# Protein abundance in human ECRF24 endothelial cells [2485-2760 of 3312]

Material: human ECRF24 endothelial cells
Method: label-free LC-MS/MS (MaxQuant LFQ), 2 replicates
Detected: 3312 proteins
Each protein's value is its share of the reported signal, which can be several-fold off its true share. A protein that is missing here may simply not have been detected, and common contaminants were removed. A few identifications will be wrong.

| rank | gene | description | share (ppm) | found in |
| --- | --- | --- | --- | --- |
| 2485 | NECTIN2 | Nectin-2 | 9.9 | 1/2 |
| 2486 | HSPA2 | Heat shock-related 70 kDa protein 2 | 9.8 | 1/2 |
| 2487 | PPWD1 | Peptidylprolyl isomerase domain and WD repeat-containing protein 1 | 9.8 | 2/2 |
| 2488 | GTF3C1 | General transcription factor 3C polypeptide 1 | 9.8 | 1/2 |
| 2489 | CDC27 | Cell division cycle protein 27 homolog | 9.8 | 1/2 |
| 2490 | POLR1A | DNA-directed RNA polymerase I subunit RPA1 | 9.8 | 1/2 |
| 2491 | CHMP2A | Charged multivesicular body protein 2a | 9.7 | 1/2 |
| 2492 | SKIC2 | Superkiller complex protein 2 | 9.7 | 1/2 |
| 2493 | NUCKS1 | Nuclear ubiquitous casein and cyclin-dependent kinase substrate 1 | 9.7 | 1/2 |
| 2494 | MMP14 | Matrix metalloproteinase-14 | 9.7 | 1/2 |
| 2495 | LIN7C/LIN7B | Protein lin-7 homolog C | 9.6 | 1/2 |
| 2496 | PITPNA | Phosphatidylinositol transfer protein alpha isoform | 9.6 | 1/2 |
| 2497 | TAX1BP1 | Tax1-binding protein 1 | 9.6 | 1/2 |
| 2498 | RRP15 | RRP15-like protein | 9.6 | 1/2 |
| 2499 | CSRP2 | Cysteine and glycine-rich protein 2 | 9.6 | 1/2 |
| 2500 | PEG10 | Retrotransposon-derived protein PEG10 | 9.6 | 2/2 |
| 2501 | FAM3C | Protein FAM3C | 9.6 | 1/2 |
| 2502 | SH3PXD2B/SH3PXD2A | SH3 and PX domain-containing protein 2B | 9.6 | 1/2 |
| 2503 | GET4 | Golgi to ER traffic protein 4 homolog | 9.5 | 1/2 |
| 2504 | GAMT | Guanidinoacetate N-methyltransferase | 9.5 | 1/2 |
| 2505 | NGDN | Neuroguidin | 9.5 | 1/2 |
| 2506 | SAP18 | Histone deacetylase complex subunit SAP18 | 9.5 | 1/2 |
| 2507 | ERC1/ERC2 | ELKS/Rab6-interacting/CAST family member 1 | 9.5 | 1/2 |
| 2508 | ANAPC7 | Anaphase-promoting complex subunit 7 | 9.5 | 1/2 |
| 2509 | RIGI | Antiviral innate immune response receptor RIG-I | 9.5 | 1/2 |
| 2510 | MRPL38 | Large ribosomal subunit protein mL38 | 9.5 | 1/2 |
| 2511 | HELLS | Lymphoid-specific helicase | 9.4 | 1/2 |
| 2512 | LMF2 | Lipase maturation factor 2 | 9.4 | 2/2 |
| 2513 | POLDIP3 | Polymerase delta-interacting protein 3 | 9.4 | 1/2 |
| 2514 | UBE3C | Ubiquitin-protein ligase E3C | 9.3 | 1/2 |
| 2515 | RTCA | RNA 3'-terminal phosphate cyclase | 9.3 | 1/2 |
| 2516 | PPIL4 | Peptidyl-prolyl cis-trans isomerase-like 4 | 9.3 | 1/2 |
| 2517 | NDUFA6 | NADH dehydrogenase [ubiquinone] 1 alpha subcomplex subunit 6 | 9.3 | 1/2 |
| 2518 | CDC20 | Cell division cycle protein 20 homolog | 9.3 | 1/2 |
| 2519 | ATXN10 | Ataxin-10 | 9.3 | 1/2 |
| 2520 | MACROD1 | ADP-ribose glycohydrolase MACROD1 | 9.3 | 1/2 |
| 2521 | MRPL45 | Large ribosomal subunit protein mL45 | 9.2 | 1/2 |
| 2522 | SIGMAR1 | Sigma non-opioid intracellular receptor 1 | 9.2 | 1/2 |
| 2523 | THOC2 | THO complex subunit 2 | 9.2 | 1/2 |
| 2524 | LAS1L | Ribosomal biogenesis protein LAS1L | 9.2 | 1/2 |
| 2525 | ZCCHC8 | Zinc finger CCHC domain-containing protein 8 | 9.1 | 1/2 |
| 2526 | BABAM1 | BRISC and BRCA1-A complex member 1 | 9.1 | 1/2 |
| 2527 | EXOSC3 | Exosome complex component RRP40 | 9.1 | 1/2 |
| 2528 | CD55 | Complement decay-accelerating factor | 9.1 | 1/2 |
| 2529 | DNAJC13 | DnaJ homolog subfamily C member 13 | 9.1 | 1/2 |
| 2530 | MRPL16 | Large ribosomal subunit protein uL16m | 9 | 1/2 |
| 2531 | POLD1 | DNA polymerase delta catalytic subunit | 9 | 1/2 |
| 2532 | FOXK1 | Forkhead box protein K1 | 9 | 1/2 |
| 2533 | NOL10 | Nucleolar protein 10 | 9 | 1/2 |
| 2534 | MYO1E/MYO1F | Unconventional myosin-Ie | 9 | 2/2 |
| 2535 | CRYZL1 | Quinone oxidoreductase-like protein 1 | 9 | 1/2 |
| 2536 | RNF20 | E3 ubiquitin-protein ligase BRE1A | 9 | 1/2 |
| 2537 | SAP30BP | SAP30-binding protein | 9 | 1/2 |
| 2538 | CAMK2G | Calcium/calmodulin-dependent protein kinase type II subunit gamma | 9 | 1/2 |
| 2539 | SLC35B2 | Adenosine 3'-phospho 5'-phosphosulfate transporter 1 | 9 | 1/2 |
| 2540 | BRCC3 | Lys-63-specific deubiquitinase BRCC36 | 8.9 | 1/2 |
| 2541 | HABP2 | Factor VII-activating protease | 8.9 | 1/2 |
| 2542 | CMSS1 | Protein CMSS1 | 8.9 | 1/2 |
| 2543 | STAG2/STAG3/STAG1 | Cohesin subunit SA-2 | 8.9 | 1/2 |
| 2544 | LBR | Delta(14)-sterol reductase LBR | 8.9 | 1/2 |
| 2545 | UGCG | Ceramide glucosyltransferase | 8.9 | 1/2 |
| 2546 | CLPB | Mitochondrial disaggregase | 8.9 | 1/2 |
| 2547 | DBR1 | Lariat debranching enzyme | 8.8 | 1/2 |
| 2548 | NUBP2 | Cytosolic Fe-S cluster assembly factor NUBP2 | 8.8 | 1/2 |
| 2549 | ANKFY1 | Rabankyrin-5 | 8.8 | 1/2 |
| 2550 | SUMF2 | Inactive C-alpha-formylglycine-generating enzyme 2 | 8.8 | 1/2 |
| 2551 | FHIP2A | FHF complex subunit HOOK interacting protein 2A | 8.8 | 2/2 |
| 2552 | BCL10 | B-cell lymphoma/leukemia 10 | 8.8 | 1/2 |
| 2553 | ANO6 | Anoctamin-6 | 8.8 | 1/2 |
| 2554 | EIF1AD | Probable RNA-binding protein EIF1AD | 8.7 | 1/2 |
| 2555 | BID | BH3-interacting domain death agonist | 8.7 | 1/2 |
| 2556 | GATD1 | Glutamine amidotransferase-like class 1 domain-containing protein 1 | 8.7 | 1/2 |
| 2557 | COMMD3 | COMM domain-containing protein 3 | 8.7 | 1/2 |
| 2558 | IDH3G | Isocitrate dehydrogenase [NAD] subunit gamma, mitochondrial | 8.7 | 1/2 |
| 2559 | RHOT2 | Mitochondrial Rho GTPase 2 | 8.7 | 1/2 |
| 2560 | NDUFA7 | NADH dehydrogenase [ubiquinone] 1 alpha subcomplex subunit 7 | 8.7 | 1/2 |
| 2561 | LPA | Apolipoprotein(a) | 8.7 | 1/2 |
| 2562 | DST | Dystonin | 8.7 | 2/2 |
| 2563 | NDUFA2 | NADH dehydrogenase [ubiquinone] 1 alpha subcomplex subunit 2 | 8.7 | 1/2 |
| 2564 | CHCHD4 | Mitochondrial intermembrane space import and assembly protein 40 | 8.6 | 1/2 |
| 2565 | PTCD3 | Small ribosomal subunit protein mS39 | 8.6 | 1/2 |
| 2566 | HS2ST1 | Heparan sulfate 2-O-sulfotransferase 1 | 8.6 | 1/2 |
| 2567 | PPAN | Suppressor of SWI4 1 homolog | 8.6 | 1/2 |
| 2568 | EMC7 | Endoplasmic reticulum membrane protein complex subunit 7 | 8.6 | 1/2 |
| 2569 | MRPS12 | Small ribosomal subunit protein uS12m | 8.6 | 1/2 |
| 2570 | POR | NADPH--cytochrome P450 reductase | 8.6 | 1/2 |
| 2571 | GMPR2 | GMP reductase 2 | 8.6 | 1/2 |
| 2572 | AP3S1 | AP-3 complex subunit sigma-1 | 8.5 | 1/2 |
| 2573 | BLOC1S2 | Biogenesis of lysosome-related organelles complex 1 subunit 2 | 8.5 | 1/2 |
| 2574 | GABARAPL2 | Gamma-aminobutyric acid receptor-associated protein-like 2 | 8.5 | 1/2 |
| 2575 | AAK1 | AP2-associated protein kinase 1 | 8.5 | 1/2 |
| 2576 | GIT1 | ARF GTPase-activating protein GIT1 | 8.5 | 1/2 |
| 2577 | PHAX | Phosphorylated adapter RNA export protein | 8.5 | 1/2 |
| 2578 | CMC1 | COX assembly mitochondrial protein homolog | 8.5 | 1/2 |
| 2579 | SLC25A22/SLC25A18 | Mitochondrial glutamate carrier 1 | 8.5 | 1/2 |
| 2580 | LMCD1 | LIM and cysteine-rich domains protein 1 | 8.5 | 1/2 |
| 2581 | GPATCH4 | G patch domain-containing protein 4 | 8.4 | 1/2 |
| 2582 | WDR11 | WD repeat-containing protein 11 | 8.4 | 1/2 |
| 2583 | UBL4A | Ubiquitin-like protein 4A | 8.4 | 1/2 |
| 2584 | NIT1 | Deaminated glutathione amidase | 8.4 | 1/2 |
| 2585 | ALDOC | Fructose-bisphosphate aldolase C | 8.4 | 1/2 |
| 2586 | UAP1L1 | UDP-N-acetylhexosamine pyrophosphorylase-like protein 1 | 8.3 | 2/2 |
| 2587 | PIH1D1 | PIH1 domain-containing protein 1 | 8.3 | 1/2 |
| 2588 | C11orf98 | Uncharacterized protein C11orf98 | 8.3 | 1/2 |
| 2589 | RAB32 | Ras-related protein Rab-32 | 8.3 | 1/2 |
| 2590 | PAPOLA/PAPOLB/PAPOLG | Poly(A) polymerase alpha | 8.3 | 1/2 |
| 2591 | ALG1 | Chitobiosyldiphosphodolichol beta-mannosyltransferase | 8.3 | 1/2 |
| 2592 | FTO | Alpha-ketoglutarate-dependent dioxygenase FTO | 8.3 | 1/2 |
| 2593 | ATAD1 | Outer mitochondrial transmembrane helix translocase | 8.3 | 1/2 |
| 2594 | DDX52 | Probable ATP-dependent RNA helicase DDX52 | 8.3 | 1/2 |
| 2595 | MTMR2 | Phosphatidylinositol-3,5-bisphosphate 3-phosphatase MTMR2 | 8.2 | 1/2 |
| 2596 | OGDH/OGDHL | 2-oxoglutarate dehydrogenase complex component E1 | 8.2 | 1/2 |
| 2597 | MRI1 | Methylthioribose-1-phosphate isomerase | 8.2 | 1/2 |
| 2598 | NUMB | Protein numb homolog | 8.2 | 1/2 |
| 2599 | COPS7B | COP9 signalosome complex subunit 7b | 8.2 | 1/2 |
| 2600 | CISD2 | CDGSH iron-sulfur domain-containing protein 2 | 8.2 | 1/2 |
| 2601 | TMED4 | Transmembrane emp24 domain-containing protein 4 | 8.1 | 1/2 |
| 2602 | SCARB1 | Scavenger receptor class B member 1 | 8.1 | 1/2 |
| 2603 | HADH | Hydroxyacyl-coenzyme A dehydrogenase, mitochondrial | 8.1 | 1/2 |
| 2604 | SPTLC2 | Serine palmitoyltransferase 2 | 8.1 | 1/2 |
| 2605 | METTL1 | tRNA (guanine-N(7)-)-methyltransferase | 8.1 | 1/2 |
| 2606 | HIBCH | 3-hydroxyisobutyryl-CoA hydrolase, mitochondrial | 8.1 | 1/2 |
| 2607 | HCCS | Holocytochrome c-type synthase | 8.1 | 1/2 |
| 2608 | AHNAK2 | Protein AHNAK2 | 8.1 | 2/2 |
| 2609 | TRMT1L | tRNA (guanine(27)-N(2))-dimethyltransferase | 8.1 | 1/2 |
| 2610 | BDH2 | Dehydrogenase/reductase SDR family member 6 | 8.1 | 1/2 |
| 2611 | MRPS26 | Small ribosomal subunit protein mS26 | 8.1 | 1/2 |
| 2612 | EXOC5 | Exocyst complex component 5 | 8.1 | 1/2 |
| 2613 | OSTF1 | Osteoclast-stimulating factor 1 | 8.1 | 1/2 |
| 2614 | WLS | Protein wntless homolog | 8 | 1/2 |
| 2615 | CUTC | Copper homeostasis protein cutC homolog | 8 | 1/2 |
| 2616 | C8orf33 | UPF0488 protein C8orf33 | 8 | 1/2 |
| 2617 | SUPV3L1 | ATP-dependent RNA helicase SUPV3L1, mitochondrial | 8 | 1/2 |
| 2618 | WDR6 | tRNA (34-2'-O)-methyltransferase regulator WDR6 | 8 | 1/2 |
| 2619 | MTX1 | Metaxin-1 | 8 | 1/2 |
| 2620 | MYEF2 | Myelin expression factor 2 | 8 | 1/2 |
| 2621 | CDK11A/CDK11B | Cyclin-dependent kinase 11A | 8 | 1/2 |
| 2622 | STK24 | Serine/threonine-protein kinase 24 | 8 | 1/2 |
| 2623 | ATG16L1 | Autophagy-related protein 16-1 | 8 | 2/2 |
| 2624 | ARFGEF2 | Brefeldin A-inhibited guanine nucleotide-exchange protein 2 | 7.9 | 1/2 |
| 2625 | MPST | 3-mercaptopyruvate sulfurtransferase | 7.9 | 1/2 |
| 2626 | COL6A1 | Collagen alpha-1(VI) chain | 7.9 | 1/2 |
| 2627 | MTA1 | Metastasis-associated protein MTA1 | 7.9 | 1/2 |
| 2628 | CUL5 | Cullin-5 | 7.9 | 1/2 |
| 2629 | SERPINA4 | Kallistatin | 7.9 | 1/2 |
| 2630 | ARL6IP4 | ADP-ribosylation factor-like protein 6-interacting protein 4 | 7.8 | 1/2 |
| 2631 | STRN | Striatin | 7.8 | 1/2 |
| 2632 | WNK1/WNK4 | Serine/threonine-protein kinase WNK1 | 7.8 | 1/2 |
| 2633 | DNAAF5 | Dynein axonemal assembly factor 5 | 7.8 | 1/2 |
| 2634 | CSTF3 | Cleavage stimulation factor subunit 3 | 7.7 | 1/2 |
| 2635 | NELFE | Negative elongation factor E | 7.7 | 1/2 |
| 2636 | HMBS | Porphobilinogen deaminase | 7.7 | 1/2 |
| 2637 | AKT1S1 | Proline-rich AKT1 substrate 1 | 7.6 | 1/2 |
| 2638 | PRKACA | cAMP-dependent protein kinase catalytic subunit alpha | 7.6 | 1/2 |
| 2639 | BST1 | ADP-ribosyl cyclase/cyclic ADP-ribose hydrolase 2 | 7.6 | 1/2 |
| 2640 | PPP2R1B | Serine/threonine-protein phosphatase 2A 65 kDa regulatory subunit A beta isoform | 7.6 | 1/2 |
| 2641 | CNOT2 | CCR4-NOT transcription complex subunit 2 | 7.6 | 1/2 |
| 2642 | NMI | N-myc-interactor | 7.6 | 1/2 |
| 2643 | ACAA1 | 3-ketoacyl-CoA thiolase, peroxisomal | 7.6 | 1/2 |
| 2644 | RRP8 | Ribosomal RNA-processing protein 8 | 7.6 | 1/2 |
| 2645 | FKBP14 | Peptidyl-prolyl cis-trans isomerase FKBP14 | 7.6 | 1/2 |
| 2646 | CASP4/CASP12/CASP5 | Caspase-4 | 7.6 | 1/2 |
| 2647 | ACOX3 | Peroxisomal acyl-coenzyme A oxidase 3 | 7.5 | 1/2 |
| 2648 | MDC1 | Mediator of DNA damage checkpoint protein 1 | 7.5 | 1/2 |
| 2649 | WDR26 | WD repeat-containing protein 26 | 7.5 | 1/2 |
| 2650 | NDUFS5 | NADH dehydrogenase [ubiquinone] iron-sulfur protein 5 | 7.5 | 1/2 |
| 2651 | TMX2 | Thioredoxin-related transmembrane protein 2 | 7.5 | 1/2 |
| 2652 | ERCC2 | General transcription and DNA repair factor IIH helicase subunit XPD | 7.5 | 1/2 |
| 2653 | ARFGAP2 | ADP-ribosylation factor GTPase-activating protein 2 | 7.5 | 1/2 |
| 2654 | ARF5 | ADP-ribosylation factor 5 | 7.5 | 1/2 |
| 2655 | PPP6R1 | Serine/threonine-protein phosphatase 6 regulatory subunit 1 | 7.5 | 1/2 |
| 2656 | PARN | Poly(A)-specific ribonuclease PARN | 7.5 | 1/2 |
| 2657 | F10 | Coagulation factor X | 7.5 | 1/2 |
| 2658 | NDUFB1 | NADH dehydrogenase [ubiquinone] 1 beta subcomplex subunit 1 | 7.5 | 1/2 |
| 2659 | FRG1 | Protein FRG1 | 7.4 | 1/2 |
| 2660 | POLR2K | DNA-directed RNA polymerases I, II, and III subunit RPABC4 | 7.4 | 1/2 |
| 2661 | BCL2L12 | Bcl-2-like protein 12 | 7.4 | 2/2 |
| 2662 | BACC1 | BPTF-associated chromatin complex component 1 | 7.4 | 1/2 |
| 2663 | CYP51A1 | Lanosterol 14-alpha demethylase | 7.4 | 1/2 |
| 2664 | ARL2 | ADP-ribosylation factor-like protein 2 | 7.4 | 1/2 |
| 2665 | RNF181 | E3 ubiquitin-protein ligase RNF181 | 7.4 | 1/2 |
| 2666 | RAP2B | Ras-related protein Rap-2b | 7.4 | 1/2 |
| 2667 | LZIC | Protein LZIC | 7.4 | 1/2 |
| 2668 | SMPD4 | Sphingomyelin phosphodiesterase 4 | 7.4 | 1/2 |
| 2669 | COMMD2 | COMM domain-containing protein 2 | 7.4 | 1/2 |
| 2670 | TP53RK | EKC/KEOPS complex subunit TP53RK | 7.4 | 2/2 |
| 2671 | GINS1 | DNA replication complex GINS protein PSF1 | 7.4 | 1/2 |
| 2672 | EXOSC9 | Exosome complex component RRP45 | 7.4 | 1/2 |
| 2673 | HACL1 | 2-hydroxyacyl-CoA lyase 1 | 7.3 | 1/2 |
| 2674 | SRP19 | Signal recognition particle 19 kDa protein | 7.3 | 1/2 |
| 2675 | OXSR1 | Serine/threonine-protein kinase OSR1 | 7.3 | 1/2 |
| 2676 | PRPF38A | Pre-mRNA-splicing factor 38A | 7.3 | 1/2 |
| 2677 | DIMT1 | Dimethyladenosine transferase | 7.3 | 1/2 |
| 2678 | KIF23 | Kinesin-like protein KIF23 | 7.2 | 1/2 |
| 2679 | RUFY1 | RUN and FYVE domain-containing protein 1 | 7.2 | 1/2 |
| 2680 | EXOC4 | Exocyst complex component 4 | 7.2 | 1/2 |
| 2681 | HSPA12B | Heat shock 70 kDa protein 12B | 7.2 | 1/2 |
| 2682 | CETN2/CETN1 | Centrin-2 | 7.2 | 1/2 |
| 2683 | NDUFB11 | NADH dehydrogenase [ubiquinone] 1 beta subcomplex subunit 11, mitochondrial | 7.2 | 1/2 |
| 2684 | DAG1 | Dystroglycan 1 | 7.1 | 1/2 |
| 2685 | WASHC5 | WASH complex subunit 5 | 7.1 | 1/2 |
| 2686 | TOP2B | DNA topoisomerase 2-beta | 7.1 | 1/2 |
| 2687 | MED20 | Mediator of RNA polymerase II transcription subunit 20 | 7.1 | 1/2 |
| 2688 | ZNFX1 | NFX1-type zinc finger-containing protein 1 | 7.1 | 1/2 |
| 2689 | CDC73 | Parafibromin | 7.1 | 1/2 |
| 2690 | SCAF4 | SR-related and CTD-associated factor 4 | 7.1 | 1/2 |
| 2691 | RPF2 | Ribosome production factor 2 homolog | 7.1 | 1/2 |
| 2692 | ATP6V0A1 | V-type proton ATPase 116 kDa subunit a 1 | 7.1 | 1/2 |
| 2693 | HPDL | 4-hydroxyphenylpyruvate dioxygenase-like protein | 7.1 | 1/2 |
| 2694 | GNL2 | Nucleolar GTP-binding protein 2 | 7 | 1/2 |
| 2695 | CFHR2 | Complement factor H-related protein 2 | 7 | 1/2 |
| 2696 | QTRT1 | Queuine tRNA-ribosyltransferase catalytic subunit 1 | 7 | 1/2 |
| 2697 | KGD4 | Alpha-ketoglutarate dehydrogenase component 4 | 7 | 1/2 |
| 2698 | WWTR1 | WW domain-containing transcription regulator protein 1 | 7 | 1/2 |
| 2699 | SPG21 | Maspardin | 7 | 1/2 |
| 2700 | STUB1 | E3 ubiquitin-protein ligase CHIP | 7 | 1/2 |
| 2701 | PUS7 | Pseudouridylate synthase 7 homolog | 7 | 1/2 |
| 2702 | PSMD5 | 26S proteasome non-ATPase regulatory subunit 5 | 7 | 1/2 |
| 2703 | SNX27 | Sorting nexin-27 | 7 | 1/2 |
| 2704 | FECH | Ferrochelatase, mitochondrial | 7 | 1/2 |
| 2705 | MRPS25 | Small ribosomal subunit protein mS25 | 6.9 | 1/2 |
| 2706 | THOC5 | THO complex subunit 5 | 6.9 | 1/2 |
| 2707 | DRG2 | Developmentally-regulated GTP-binding protein 2 | 6.9 | 1/2 |
| 2708 | CPB2 | Carboxypeptidase B2 | 6.9 | 1/2 |
| 2709 | MTOR | Serine/threonine-protein kinase mTOR | 6.9 | 1/2 |
| 2710 | KRI1 | Protein KRI1 homolog | 6.8 | 1/2 |
| 2711 | MRPS35 | Small ribosomal subunit protein mS35 | 6.8 | 1/2 |
| 2712 | GABPA | GA-binding protein alpha chain | 6.8 | 1/2 |
| 2713 | TRIM26 | Tripartite motif-containing protein 26 | 6.8 | 1/2 |
| 2714 | STXBP1 | Syntaxin-binding protein 1 | 6.8 | 1/2 |
| 2715 | EIPR1 | EARP and GARP complex-interacting protein 1 | 6.8 | 1/2 |
| 2716 | PDCD2L | Programmed cell death protein 2-like | 6.8 | 1/2 |
| 2717 | MRPL23 | Large ribosomal subunit protein uL23m | 6.8 | 1/2 |
| 2718 | PIGS | GPI-anchor transamidase component PIGS | 6.8 | 1/2 |
| 2719 | FKBP11 | Peptidyl-prolyl cis-trans isomerase FKBP11 | 6.7 | 1/2 |
| 2720 | IMP3 | U3 small nucleolar ribonucleoprotein protein IMP3 | 6.7 | 1/2 |
| 2721 | OVCA2 | Esterase OVCA2 | 6.7 | 1/2 |
| 2722 | HOXA5/HOXC6/HOXC5/… | Homeobox protein Hox-A5 | 6.7 | 1/2 |
| 2723 | PRIM1 | DNA primase small subunit | 6.7 | 1/2 |
| 2724 | KNTC1 | Kinetochore-associated protein 1 | 6.7 | 1/2 |
| 2725 | POLR2M | DNA-directed RNA polymerase II subunit GRINL1A, isoforms 4/5 | 6.7 | 1/2 |
| 2726 | CCDC97 | Coiled-coil domain-containing protein 97 | 6.7 | 1/2 |
| 2727 | PREB | Guanine nucleotide-exchange factor SEC12 | 6.6 | 1/2 |
| 2728 | DNAAF10 | Dynein axonemal assembly factor 10 | 6.6 | 1/2 |
| 2729 | BCAP29 | B-cell receptor-associated protein 29 | 6.6 | 1/2 |
| 2730 | PEX19 | Peroxisomal biogenesis factor 19 | 6.6 | 1/2 |
| 2731 | UBE2S | Ubiquitin-conjugating enzyme E2 S | 6.6 | 1/2 |
| 2732 | TFB2M | Dimethyladenosine transferase 2, mitochondrial | 6.6 | 1/2 |
| 2733 | HERC4 | Probable E3 ubiquitin-protein ligase HERC4 | 6.6 | 1/2 |
| 2734 | NUDT19 | Acyl-coenzyme A diphosphatase NUDT19 | 6.6 | 1/2 |
| 2735 | NFKB1 | Nuclear factor NF-kappa-B p105 subunit | 6.5 | 1/2 |
| 2736 | PPP2R5E/PPP2R5B | Serine/threonine-protein phosphatase 2A 56 kDa regulatory subunit epsilon isoform | 6.5 | 1/2 |
| 2737 | NR2C2AP | Nuclear receptor 2C2-associated protein | 6.5 | 1/2 |
| 2738 | SPART | Spartin | 6.5 | 1/2 |
| 2739 | YY1/ZFP42 | Transcriptional repressor protein YY1 | 6.5 | 1/2 |
| 2740 | REPS1 | RalBP1-associated Eps domain-containing protein 1 | 6.5 | 1/2 |
| 2741 | ADD3 | Gamma-adducin | 6.5 | 1/2 |
| 2742 | TMTC3 | Protein O-mannosyl-transferase TMTC3 | 6.5 | 1/2 |
| 2743 | SNX16 | Sorting nexin-16 | 6.5 | 1/2 |
| 2744 | AMOTL2 | Angiomotin-like protein 2 | 6.5 | 1/2 |
| 2745 | ROCK1 | Rho-associated protein kinase 1 | 6.5 | 1/2 |
| 2746 | SEC24B | Protein transport protein Sec24B | 6.5 | 1/2 |
| 2747 | CDK5RAP3 | CDK5 regulatory subunit-associated protein 3 | 6.5 | 1/2 |
| 2748 | LARP4B | La-related protein 4B | 6.4 | 1/2 |
| 2749 | CTTNBP2NL | CTTNBP2 N-terminal-like protein | 6.4 | 1/2 |
| 2750 | IPO11 | Importin-11 | 6.4 | 1/2 |
| 2751 | ATL2 | Atlastin-2 | 6.4 | 1/2 |
| 2752 | SEC16A | Protein transport protein Sec16A | 6.4 | 1/2 |
| 2753 | FAF1 | FAS-associated factor 1 | 6.4 | 1/2 |
| 2754 | TAOK1 | Serine/threonine-protein kinase TAO1 | 6.4 | 1/2 |
| 2755 | PSME4 | Proteasome activator complex subunit 4 | 6.4 | 1/2 |
| 2756 | ABCC1/ABCC3 | Multidrug resistance-associated protein 1 | 6.4 | 1/2 |
| 2757 | VPS45 | Vacuolar protein sorting-associated protein 45 | 6.4 | 2/2 |
| 2758 | RNF2 | E3 ubiquitin-protein ligase RING2 | 6.4 | 1/2 |
| 2759 | NRG1 | Pro-neuregulin-1, membrane-bound isoform | 6.4 | 1/2 |
| 2760 | PBK | Lymphokine-activated killer T-cell-originated protein kinase | 6.3 | 1/2 |